Title: Bag3 – BAG family molecular chaperone regulator 3, Rattus norvegicus

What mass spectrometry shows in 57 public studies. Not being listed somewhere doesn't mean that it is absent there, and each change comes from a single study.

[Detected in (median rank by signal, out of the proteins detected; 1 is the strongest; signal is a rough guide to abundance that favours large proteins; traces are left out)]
cultured neuronal cells [no. 400 of 6300 (1 study)]
PC12 cells [no. 320 of 3700 (2 studies, 300 to 340)]
right atrium [no. 420 of 5700 (1 study)]
left atrium [no. 440 of 5600 (1 study)]
INS-1E cells [no. 620 of 10000 (1 study)]
left ventricle [no. 500 of 5400 (1 study)]
heart left ventricle [no. 390 of 3000 (4 studies, 200 to 1200)]
right ventricle [no. 530 of 5300 (1 study)]
heart [no. 340 of 2100 (9 studies, middle half 310 to 360)]
trigeminal ganglion [no. 510 of 4800 (1 study)]
cardiomyocytes [no. 480 of 4000 (3 studies, 430 to 480)]
skeletal muscle [no. 890 of 3400 (1 study)]
plantaris muscle [no. 540 of 1100 (1 study)]
tibialis anterior muscle [no. 430 of 640 (1 study)]
submandibular gland [no. 1200 of 4700 (1 study)]
primitive heart tube [no. 1500 of 7100 (1 study)]
cardiac fibroblasts [no. 960 of 2800 (1 study)]
cardiomyocyte-neuron co-culture [no. 1100 of 2500 (1 study)]
bone marrow mesenchymal stromal cells [no. 1900 of 7300 (1 study)]
astrocytes [no. 1400 of 3700 (1 study)]
liver [no. 1400 of 3600 (6 studies, 880 to 2000)]
neurointermediate lobe of pituitary [no. 2000 of 7400 (2 studies, 1500 to 2500)]
atrial cardiomyocytes [no. 1600 of 4400 (1 study)]
RCS cells [no. 1400 of 3400 (1 study)]
spinal cord [no. 2100 of 6700 (2 studies, 640 to 3500)]
colon [no. 1200 of 1800 (1 study)]
hippocampus [no. 2700 of 8000 (3 studies, 2500 to 3100)]
heart primordium [no. 2600 of 7200 (1 study)]
cerebellar white matter [no. 2500 of 4900 (1 study)]
lung [no. 3300 of 7600 (2 studies, 3100 to 3500)]
frontal cortex [no. 2700 of 4800 (1 study)]
glomerulus [no. 3800 of 6200 (1 study)]
kidney tubules [no. 4000 of 5900 (1 study)]

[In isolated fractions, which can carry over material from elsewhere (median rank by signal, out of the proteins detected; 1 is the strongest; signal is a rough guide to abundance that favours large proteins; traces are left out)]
INS-1E cells, cytoplasm [no. 180 of 6800 (1 study)]
cultured neuronal cells, culture medium [no. 510 of 2900 (1 study)]
L6 myoblasts, membranes [no. 1800 of 6200 (1 study)]
INS-1E cells, membranes [no. 2300 of 9300 (1 study)]
INS-1E cells, nucleus [no. 2300 of 9300 (1 study)]

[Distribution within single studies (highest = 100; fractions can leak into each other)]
skeletal muscle 100, lung 14, testis 9, kidney 7
fractions of INS-1E cells: cytoplasm 100, whole 20, nucleus 4, membranes 4

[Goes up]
hippocampus of young (1.5-month-old) male rats | NHE6 knockout vs wild type | 1.4× (n=7)
hippocampus of 8.5-month-old male rats | NHE6 knockout vs wild type | 1.6× (n=7)
membrane-enriched fraction of rat L6 myoblast cell line differentiated into myotubes | 7-day myotubes vs undifferentiated myoblasts | 1.4× (n=3)

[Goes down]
angiotumoroids of primary rat breast tumor cells co-cultured with adipose-derived microvascular fragments in low-attachment culture vs spheroids of primary rat breast tumor cells grown in low-attachment culture | angiotumoroid (tumor cells plus microvascular fragments) vs tumor cell spheroid | 1.5× (n=4)
neonatal rat ventricular myocytes in culture | Tbx18 transduction vs GFP transduction | 1.7× (n=5)
rat RCS chondrosarcoma cells | Torin1 vs untreated, Fam134a knockout | 1.6× (n=4)
rat RCS chondrosarcoma cells | Torin1 vs untreated, Tex264 knockout | 1.5× (n=4)

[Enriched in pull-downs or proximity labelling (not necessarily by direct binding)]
streptavidin pull-downs from adult rat cardiomyocytes expressing Cavβ2b-V5-APEX2, treated with biotin-phenol | biotinylated (+H2O2) vs non-activated (-H2O2) Cavβ2b-APEX2 pull-down | quantified only in with H2O2 (n=3)
RFP-Trap pull-downs from neonatal rat ventricular myocytes | PDE3A1-mCherry pull-down vs mCherry alone | 3.6× (n=3)
RFP-Trap pull-downs from neonatal rat ventricular myocytes | PDE3A2-mCherry pull-down vs mCherry alone | 2.3× (n=3)

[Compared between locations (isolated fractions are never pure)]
Rattus norvegicus | cardiac fibroblasts vs cardiomyocytes | 3.1× lower (n=3)
femoral bone tissue of rats | defect callus with scaffold vs contralateral bone, diabetic rats, 21 days | 2.1× higher (n=4)
Rattus norvegicus INS-1E cells | cytoplasm vs total lysate | 3.7× higher (n=3)
Rattus norvegicus INS-1E cells | membrane fraction vs total lysate | 6.1× lower (n=3)
Rattus norvegicus INS-1E cells | nucleus vs total lysate | 4.8× lower (n=3)
Rattus norvegicus | leg muscle vs kidney | 15× higher (n=4)

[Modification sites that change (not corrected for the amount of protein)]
S117 phosphorylation (Q5U2U8): differentiated rat L6 myotubes | DNP vs untreated | 3.5× higher (n=4)
S198 phosphorylation (Q5U2U8): differentiated rat L6 myotubes | aripiprazole vs untreated | 2.7× higher (n=4)
S198 phosphorylation (Q5U2U8): differentiated rat L6 myotubes | hyperosmotic stress vs untreated | 12× higher (n=3)
S201 phosphorylation (Q5U2U8): differentiated rat L6 myotubes | hyperosmotic stress vs untreated | 14× higher (n=3)
S267 and/or S271 phosphorylation (Q5U2U8): differentiated rat L6 myotubes | thapsigargin vs untreated | 2.5× lower (n=4)
S267 and/or S271 phosphorylation (Q5U2U8): differentiated rat L6 myotubes | hyperosmotic stress vs untreated | 2.1× lower (n=3)
S294 phosphorylation (Q5U2U8): differentiated rat L6 myotubes | DNP vs untreated | 4.1× lower (n=4)
S294 phosphorylation (Q5U2U8): differentiated rat L6 myotubes | aripiprazole vs untreated | 2× lower (n=4)
S377 phosphorylation (Q5U2U8): differentiated rat L6 myotubes | thapsigargin vs untreated | 1.9× lower (n=4)
S377 phosphorylation (Q5U2U8): differentiated rat L6 myotubes | hyperosmotic stress vs untreated | 1.5× higher (n=3)
S401 phosphorylation (Q5U2U8): differentiated rat L6 myotubes | thapsigargin vs untreated | 1.8× lower (n=4)
T288 phosphorylation (Q5U2U8): differentiated rat L6 myotubes | DNP vs untreated | 4.1× lower (n=4)
T288 phosphorylation (Q5U2U8): differentiated rat L6 myotubes | aripiprazole vs untreated | 2.1× lower (n=4)